## Homo sapiens DPY19L2 (Probable C-mannosyltransferase DPY19L2)

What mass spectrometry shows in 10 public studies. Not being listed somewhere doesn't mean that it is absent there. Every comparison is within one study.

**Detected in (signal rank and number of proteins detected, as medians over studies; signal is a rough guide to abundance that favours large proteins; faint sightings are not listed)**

• sperm [rank 130 of 3300 (8 studies, middle half 100 to 320)]
• semen [rank 630 of 1800 (1 study)]
• testis [rank 1600 of 5700 (1 study)]

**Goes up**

• human SH-SY5Y neuroblastoma cells | heterozygous USP7 knockout vs wild type, undifferentiated | 2.2x (n=3)

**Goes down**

• human SH-SY5Y neuroblastoma cells | differentiated vs undifferentiated, wild type | 17x (n=3)